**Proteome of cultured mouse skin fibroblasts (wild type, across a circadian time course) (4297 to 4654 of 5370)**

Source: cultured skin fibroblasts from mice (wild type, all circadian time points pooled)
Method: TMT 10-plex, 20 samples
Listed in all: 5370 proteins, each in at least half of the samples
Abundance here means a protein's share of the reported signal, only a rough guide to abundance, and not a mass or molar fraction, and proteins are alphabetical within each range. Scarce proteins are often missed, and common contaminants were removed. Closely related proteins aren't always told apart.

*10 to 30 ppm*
Aasdhppt (L-aminoadipate-semialdehyde dehydrogenase-phosphopantetheinyl transferase)
Abcb10 (ATP-binding cassette sub-family B member 10, mitochondrial)
Abhd5 (1-acylglycerol-3-phosphate O-acyltransferase ABHD5)
Abraxas2 (BRISC complex subunit Abraxas 2)
Acsl3 (Fatty acid CoA ligase Acsl3)
Adam15 (Disintegrin and metalloproteinase domain-containing protein 15)
Adamts2 (A disintegrin and metalloproteinase with thrombospondin motifs 2)
Aftph (Aftiphilin)
Ago1 (Protein argonaute-1)
Ak6 (Adenylate kinase isoenzyme 6)
Amot (Angiomotin)
Angel2 (Protein angel homolog 2)
Ankle2 (Ankyrin repeat and LEM domain-containing protein 2)
Anks1a (Ankyrin repeat and SAM domain-containing protein 1A)
Apbb2 (Amyloid beta precursor protein binding family B member 2)
Ar (Androgen receptor)
Arhgap12 (Rho GTPase-activating protein 12)
Arid4a (AT-rich interactive domain-containing protein 4A)
Armc8 (Armadillo repeat-containing protein 8)
Armcx2 (Armadillo repeat-containing X-linked protein 2)
Atad2b (Protein Atad2b)
Atf2/Atf7 (Cyclic AMP-dependent transcription factor ATF-2)
Atg2a (Autophagy-related protein 2 homolog A)
Atg2b (Autophagy-related protein 2 homolog B)
Atp6v0a2 (V-type proton ATPase 116 kDa subunit a 2)
Atp6v0c (V-type proton ATPase 16 kDa proteolipid subunit c)
Atrn (Attractin)
Auh (Methylglutaconyl-CoA hydratase, mitochondrial)
Aup1 (Lipid droplet-regulating VLDL assembly factor AUP1)
B3gat3 (Galactosylgalactosylxylosylprotein 3-beta-glucuronosyltransferase 3)
Bet1l (BET1-like protein)
Bloc1s5 (Biogenesis of lysosome-related organelles complex 1 subunit 5)
Borcs6 (BLOC-1-related complex subunit 6)
C4b (Complement C4-B)
Camk1d (Calcium/calmodulin-dependent protein kinase type 1D)
Camsap2 (Calmodulin-regulated spectrin-associated protein 2)
Cant1 (Soluble calcium-activated nucleotidase 1)
Casc3 (Protein CASC3)
Ccnd1 (G1/S-specific cyclin-D1)
Cd14 (Monocyte differentiation antigen CD14)
Cd2bp2 (CD2 antigen cytoplasmic tail-binding protein 2)
Cdc42ep5 (Cdc42 effector protein 5)
Cdk8/Cdk19 (Cyclin-dependent kinase 8)
Cggbp1 (CGG triplet repeat-binding protein 1)
Chmp7 (Charged multivesicular body protein 7)
Chuk (Inhibitor of nuclear factor kappa-B kinase subunit alpha)
Ckap2 (Cytoskeleton-associated protein 2)
Cks1b (Cyclin-dependent kinases regulatory subunit 1)
Clcc1 (Chloride channel CLIC-like protein 1)
Clcn5 (H(+)/Cl(-) exchange transporter 5)
Cmc1 (COX assembly mitochondrial protein homolog)
Cnot10 (CCR4-NOT transcription complex subunit 10)
Coa5 (Cytochrome c oxidase assembly factor 5)
Commd1 (COMM domain-containing protein 1)
Comtd1 (Catechol O-methyltransferase domain-containing protein 1)
Coq6 (Ubiquinone biosynthesis monooxygenase COQ6, mitochondrial)
Cplx2 (Complexin-2)
Cradd (Death domain-containing protein CRADD)
Ctu2 (Cytoplasmic tRNA 2-thiolation protein 2)
Cuta (Protein CutA)
Dcun1d3 (DCN1-like protein 3)
Ddx20 (Probable ATP-dependent RNA helicase DDX20)
Dennd2a (DENN domain-containing protein 2A)
Deptor (DEP domain-containing mTOR-interacting protein)
Dis3l2 (DIS3-like exonuclease 2)
Dkk3 (Dickkopf-related protein 3)
Dnmbp (Dynamin-binding protein)
Dnph1 (5-hydroxymethyl-dUMP N-hydrolase)
Dpagt1 (UDP-N-acetylglucosamine--dolichyl-phosphate N-acetylglucosaminephosphotransferase)
Dph1 (2-(3-amino-3-carboxypropyl)histidine synthase subunit 1)
Dus2 (tRNA-dihydrouridine(20) synthase [NAD(P)+]-like)
Dusp23 (Dual specificity protein phosphatase 23)
E2f4 (Transcription factor E2F4)
Eed (Polycomb protein EED)
Eif1a (Eukaryotic translation initiation factor 1A)
Eif2b2 (Translation initiation factor eIF2B subunit beta)
Epm2aip1 (EPM2A-interacting protein 1)
Ercc3 (General transcription and DNA repair factor IIH helicase/translocase subunit XPB)
Esf1 (ESF1 homolog)
Etfrf1 (Electron transfer flavoprotein regulatory factor 1)
Exog (Nuclease EXOG, mitochondrial)
Exosc8 (Exosome complex component RRP43)
Extl2 (Exostosin-like 2)
Fabp4 (Fatty acid-binding protein, adipocyte)
Fam133b (Protein FAM133B)
Fam20b (Glycosaminoglycan xylosylkinase)
Fam89b (Leucine repeat adapter protein 25)
Fbxo22 (F-box only protein 22)
Fdft1 (Squalene synthase)
Gadd45gip1 (Large ribosomal subunit protein mL64)
Galc (Galactocerebrosidase)
Gata6 (Transcription factor GATA-6)
Gatc (Glutamyl-tRNA(Gln) amidotransferase subunit C, mitochondrial)
Gemin6 (Gem-associated protein 6)
Ghr (Growth hormone receptor)
Gins4 (DNA replication complex GINS protein SLD5)
Glul (Glutamine synthetase)
Golga7 (Golgin subfamily A member 7)
Gorab (RAB6-interacting golgin)
Gpatch8 (G patch domain-containing protein 8)
Gpr180 (Integral membrane protein GPR180)
Gpt2 (Alanine aminotransferase 2)
Grk2 (Beta-adrenergic receptor kinase 1)
Gspt2 (Eukaryotic peptide chain release factor GTP-binding subunit ERF3B)
Gtf3c5 (General transcription factor 3C polypeptide 5)
Hacd2 (Very-long-chain (3R)-3-hydroxyacyl-CoA dehydratase 2)
Haus5 (HAUS augmin-like complex subunit 5)
Haus8 (HAUS augmin-like complex subunit 8)
Hdac3 (Histone deacetylase 3)
Hectd3 (E3 ubiquitin-protein ligase HECTD3)
Hic1 (Hypermethylated in cancer 1 protein)
Hspbap1 (HSPB1-associated protein 1)
Iglon5 (IgLON family member 5)
Ikbkb (Inhibitor of nuclear factor kappa-B kinase subunit beta)
Ilrun (Protein ILRUN)
Insr (Insulin receptor)
Ints11 (Integrator complex subunit 11)
Ints14 (Integrator complex subunit 14)
Isy1 (Pre-mRNA-splicing factor ISY1 homolog)
Itga3 (Integrin alpha-3)
Jam3 (Junctional adhesion molecule C)
Jmjd7 (Bifunctional peptidase and (3S)-lysyl hydroxylase Jmjd7)
Kct2 (Keratinocyte-associated transmembrane protein 2)
Kctd9 (BTB/POZ domain-containing protein KCTD9)
Kgd4 (Alpha-ketoglutarate dehydrogenase component 4)
Kiaa2013 (Uncharacterized protein KIAA2013)
Kif15 (Kinesin-like protein KIF15)
Kifap3 (Kinesin-associated protein 3)
Kin (DNA/RNA-binding protein KIN17)
Klf4 (Krueppel-like factor 4)
Kpna1 (Importin subunit alpha-5)
Kptn (KICSTOR complex protein kaptin)
L2hgdh (L-2-hydroxyglutarate dehydrogenase, mitochondrial)
Lamtor5 (Ragulator complex protein LAMTOR5)
Ldlr (Low-density lipoprotein receptor)
Lemd3 (Inner nuclear membrane protein Man1)
Lmod1 (Leiomodin-1)
Lrsam1 (E3 ubiquitin-protein ligase LRSAM1)
Lsm14b (Protein LSM14 homolog B)
Ltbp2 (Latent-transforming growth factor beta-binding protein 2)
Lyn (Tyrosine-protein kinase Lyn)
Map3k2 (Mitogen-activated protein kinase kinase kinase 2)
Mapkapk2 (MAP kinase-activated protein kinase 2)
Marf1 (Meiosis regulator and mRNA stability factor 1)
Mcfd2 (Multiple coagulation factor deficiency protein 2 homolog)
Med1 (Mediator of RNA polymerase II transcription subunit 1)
Med14 (Mediator of RNA polymerase II transcription subunit 14)
Med23 (Mediator of RNA polymerase II transcription subunit 23)
Med27 (Mediator of RNA polymerase II transcription subunit 27)
Mepce (7SK snRNA methylphosphate capping enzyme)
Mettl1 (tRNA (guanine-N(7)-)-methyltransferase)
Mettl3 (N(6)-adenosine-methyltransferase catalytic subunit METTL3)
Micall1 (MICAL-like protein 1)
Mindy2 (Ubiquitin carboxyl-terminal hydrolase MINDY-2)
Mitd1 (MIT domain-containing protein 1)
Mkln1 (Muskelin)
Mlst8 (Target of rapamycin complex subunit LST8)
Mr1 (Major histocompatibility complex class I-related protein 1)
Mras (Ras-related protein M-Ras)
Mrpl16 (Large ribosomal subunit protein uL16m)
Mrps10 (Small ribosomal subunit protein uS10m)
Mrps18a (Large ribosomal subunit protein mL66)
Mrps31 (Small ribosomal subunit protein mS31)
Mtco1 (Cytochrome c oxidase subunit 1)
Myo1e (Unconventional myosin-Ie)
Myo7a (Unconventional myosin-VIIa)
Naa20 (N-alpha-acetyltransferase 20)
Naa30 (N-alpha-acetyltransferase 30)
Naa35 (N-alpha-acetyltransferase 35, NatC auxiliary subunit)
Naaa (N-acylethanolamine-hydrolyzing acid amidase)
Nagpa (N-acetylglucosamine-1-phosphodiester alpha-N-acetylglucosaminidase)
Nck2 (Cytoplasmic protein NCK2)
Ncoa4 (Nuclear receptor coactivator 4)
Nf2 (Merlin)
Nfyb (Nuclear transcription factor Y subunit beta)
Ngdn (Neuroguidin)
Nkrf (NF-kappa-B-repressing factor)
Nob1 (RNA-binding protein NOB1)
Nol11 (Nucleolar protein 11)
Nol12 (Nucleolar protein 12)
Nsd3 (Histone-lysine N-methyltransferase NSD3)
Nudt9 (ADP-ribose pyrophosphatase, mitochondrial)
Oplah (5-oxoprolinase)
Otud7b (OTU domain-containing protein 7B)
Otulin (Ubiquitin thioesterase otulin)
Oxsm (3-oxoacyl-[acyl-carrier-protein] synthase, mitochondrial)
Paip2b (Polyadenylate-binding protein-interacting protein 2B)
Patl1 (Protein PAT1 homolog 1)
Pdcd2 (Programmed cell death protein 2)
Pdcl (Phosducin-like protein)
Pde4d (3',5'-cyclic-AMP phosphodiesterase 4D)
Pde6d (Retinal rod rhodopsin-sensitive cGMP 3',5'-cyclic phosphodiesterase subunit delta)
Pex11b (Peroxisomal membrane protein 11B)
Pex3 (Peroxisomal biogenesis factor 3)
Phc2 (Polyhomeotic-like protein 2)
Pi15 (Peptidase inhibitor 15)
Pikfyve (1-phosphatidylinositol 3-phosphate 5-kinase)
Pisd (Phosphatidylserine decarboxylase proenzyme, mitochondrial)
Plk1 (Serine/threonine-protein kinase PLK1)
Pnkp (Bifunctional polynucleotide phosphatase/kinase)
Pno1 (RNA-binding protein PNO1)
Pola1 (DNA polymerase alpha catalytic subunit)
Polr1h (DNA-directed RNA polymerase I subunit RPA12)
Polr2j (DNA-directed RNA polymerase II subunit RPB11)
Polr3a (DNA-directed RNA polymerase)
Ppp4r3b (Serine/threonine-protein phosphatase 4 regulatory subunit 3B)
Prelp (Prolargin)
Prepl (Prolyl endopeptidase-like)
Prim1 (DNA primase small subunit)
Prim2 (DNA primase large subunit)
Prkce/Prkch (Protein kinase C epsilon type)
Prkci (Protein kinase C iota type)
Prpf38a (Pre-mRNA-splicing factor 38A)
Prpf38b (Pre-mRNA-splicing factor 38B)
Pten (Phosphatidylinositol 3,4,5-trisphosphate 3-phosphatase and dual-specificity protein phosphatase PTEN)
Pygo2 (Protein Pygo2)
Q80X32 (UPF0461 protein C5orf24 homolog)
Qtrt1 (Queuine tRNA-ribosyltransferase catalytic subunit 1)
R3hcc1 (R3H and coiled-coil domain-containing protein 1)
R3hdm1 (Protein R3hdm1)
Ranbp9 (Ran-binding protein 9)
Rassf1 (Ras association domain-containing protein 1)
Rbm33 (RNA-binding protein 33)
Rbm45 (RNA-binding protein 45)
Rbpj (Recombining binding protein suppressor of hairless)
Retreg3 (Reticulophagy regulator 3)
Rfc3 (Replication factor C subunit 3)
Rhoj (Rho-related GTP-binding protein RhoJ)
Rictor (Rapamycin-insensitive companion of mTOR)
Riok3 (Serine/threonine-protein kinase RIO3)
Riox1 (Ribosomal oxygenase 1)
Riox2 (Ribosomal oxygenase 2)
Rnaseh2c (Ribonuclease H2 subunit C)
Rnf126 (E3 ubiquitin-protein ligase RNF126)
Ror1 (Inactive tyrosine-protein kinase transmembrane receptor ROR1)
Rpl7l1 (Large ribosomal subunit protein uL30-like 1)
Rps6ka5 (Ribosomal protein S6 kinase alpha-5)
Runx2/Runx3 (Runt-related transcription factor 2)
Sars2 (Serine--tRNA ligase, mitochondrial)
Scoc (Short coiled-coil protein)
Senp7 (Sentrin-specific protease 7)
Sipa1 (Signal-induced proliferation-associated protein 1)
Sipa1l1 (Signal-induced proliferation-associated 1-like protein 1)
Slc25a22/Slc25a18 (Mitochondrial glutamate carrier 1)
Slc27a3 (Long-chain fatty acid transport protein 3)
Slc2a1 (Solute carrier family 2, facilitated glucose transporter member 1)
Slc33a1 (Acetyl-coenzyme A transporter 1)
Slc39a14 (Metal cation symporter ZIP14)
Slc39a6 (Zinc transporter ZIP6)
Slit2 (Slit homolog 2 protein)
Smug1 (Single-strand selective monofunctional uracil DNA glycosylase)
Sned1 (Sushi, nidogen and EGF-like domain-containing protein 1)
Snta1 (Alpha-1-syntrophin)
Sp3 (Transcription factor Sp3)
Spg21 (Maspardin)
Spryd4 (SPRY domain-containing protein 4)
Sqle (Squalene monooxygenase)
Srbd1 (S1 RNA-binding domain-containing protein 1)
Srek1 (Splicing regulatory glutamine/lysine-rich protein 1)
Stk4 (Serine/threonine-protein kinase 4)
Strn4 (Striatin-4)
Sulf1 (Extracellular sulfatase Sulf-1)
Supv3l1 (ATP-dependent RNA helicase SUPV3L1, mitochondrial)
Tamm41 (Phosphatidate cytidylyltransferase, mitochondrial)
Tank (TRAF family member-associated NF-kappa-B activator)
Tbc1d10a (TBC1 domain family member 10A)
Tbk1 (Serine/threonine-protein kinase TBK1)
Tbpl1 (TATA box-binding protein-like 1)
Terf2 (Telomeric repeat-binding factor 2)
Thumpd2 (U6 snRNA (guanine-N(2))-methyltransferase THUMPD2)
Tigar (Fructose-2,6-bisphosphatase TIGAR)
Timm23 (Mitochondrial import inner membrane translocase subunit Tim23)
Tm9sf1 (Transmembrane 9 superfamily member 1)
Tmem120a (Transmembrane protein 120A)
Tmem147 (BOS complex subunit TMEM147)
Topbp1 (DNA topoisomerase 2-binding protein 1)
Tor2a (Torsin-2A)
Tpbg (Trophoblast glycoprotein)
Trafd1 (TRAF-type zinc finger domain-containing protein 1)
Trim26 (Tripartite motif-containing protein 26)
Trim56 (E3 ubiquitin-protein ligase TRIM56)
Tspan3 (Tetraspanin-3)
Tsr2 (Pre-rRNA-processing protein TSR2 homolog)
Tssc4 (U5 small nuclear ribonucleoprotein TSSC4)
Tubgcp2 (Gamma-tubulin complex component 2)
Tysnd1 (Peroxisomal leader peptide-processing protease)
Ubap1 (Ubiquitin-associated protein 1)
Ube2q1 (Ubiquitin-conjugating enzyme E2 Q1)
Uprt (Uracil phosphoribosyltransferase homolog)
Uqcc1 (Ubiquinol-cytochrome c reductase complex assembly factor 1)
Usp46/Usp12 (Ubiquitin carboxyl-terminal hydrolase 46)
Utp18 (U3 small nucleolar RNA-associated protein 18 homolog)
Utp6 (U3 small nucleolar RNA-associated protein 6 homolog)
Vamp5 (Vesicle-associated membrane protein 5)
Vat1l (Synaptic vesicle membrane protein VAT-1 homolog-like)
Vma22 (Vacuolar ATPase assembly protein VMA22)
Vps28 (Vacuolar protein sorting-associated protein 28 homolog)
Wbp4 (WW domain-binding protein 4)
Wbscr27 (Protein Wbscr27)
Wdr13 (WD repeat-containing protein 13)
Wdr4 (tRNA (guanine-N(7)-)-methyltransferase non-catalytic subunit WDR4)
Wdr74 (WD repeat-containing protein 74)
Wfs1 (Wolframin)
Wipi1 (WD repeat domain phosphoinositide-interacting protein 1)
Xpnpep3 (Xaa-Pro aminopeptidase 3)
Xrcc1 (DNA repair protein XRCC1)
Yipf3 (Protein YIPF3)
Ythdc2 (3'-5' RNA helicase YTHDC2)
Zbtb20 (Zinc finger and BTB domain-containing protein 20)
Zbtb8os (Protein archease)
Zeb1 (Zinc finger E-box-binding homeobox 1)
Zfand1 (AN1-type zinc finger protein 1)
Zfp788 (Protein Zfp788)
Zfyve1 (Zinc finger FYVE domain-containing protein 1)
Zmat2 (Zinc finger matrin-type protein 2)
Znf503/Znf703 (Zinc finger protein 503)
Znf592 (Zinc finger protein 592)
Znf598 (E3 ubiquitin-protein ligase ZNF598)
Zscan21 (Zinc finger and SCAN domain-containing protein 21)

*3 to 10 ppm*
9930111J21Rik2 (Protein 9930111J21Rik2)
Abcb8 (Mitochondrial potassium channel ATP-binding subunit)
Acot8 (Acyl-coenzyme A thioesterase 8)
Adat3 (Probable inactive tRNA-specific adenosine deaminase-like protein 3)
Agt (Angiotensinogen)
Atn1 (Atrophin-1)
Aven (Cell death regulator Aven)
Borcs5 (BLOC-1-related complex subunit 5)
Calcoco1 (Calcium-binding and coiled-coil domain-containing protein 1)
Camkk2 (Calcium/calmodulin-dependent protein kinase kinase 2)
Cops7b (COP9 signalosome complex subunit 7b)
Cyth3 (Cytohesin-3)
Dhx38 (DEAH (Asp-Glu-Ala-His) box polypeptide 38)
Dnm3 (Dynamin-3)
Fam234a (Protein FAM234A)
Fam234b (Protein FAM234B)
Gnptab (N-acetylglucosamine-1-phosphotransferase subunits alpha/beta)
Gpat4 (Glycerol-3-phosphate acyltransferase 4)
Ifit2 (Interferon-induced protein with tetratricopeptide repeats 2)
Il18 (Interleukin-18)
Iqgap3 (Protein Iqgap3)
Map2k6 (Dual specificity mitogen-activated protein kinase kinase 6)
Med28 (Mediator of RNA polymerase II transcription subunit 28)
Msmo1 (Methylsterol monooxygenase 1)
Omd (Osteomodulin)
Pdp1 ([Pyruvate dehydrogenase [acetyl-transferring]]-phosphatase 1, mitochondrial)
Ppil3 (Peptidyl-prolyl cis-trans isomerase-like 3)
Rlig1 (RNA ligase 1)
Scyl2 (SCY1-like protein 2)
Spout1 (28S rRNA (uridine-N(3))-methyltransferase)
Timm17b (Mitochondrial import inner membrane translocase subunit Tim17-B)
Trmt10c (tRNA methyltransferase 10 homolog C)
Tsr3 (18S rRNA aminocarboxypropyltransferase)
Ube2a (Ubiquitin-conjugating enzyme E2 A)
Usf1/Usf2 (Upstream stimulatory factor 1)
Usp16 (Ubiquitin carboxyl-terminal hydrolase 16)
Vps16 (Vacuolar protein sorting-associated protein 16 homolog)
Zmym2/Zmym5 (Zinc finger MYM-type protein 2)
Znf830 (Zinc finger protein 830)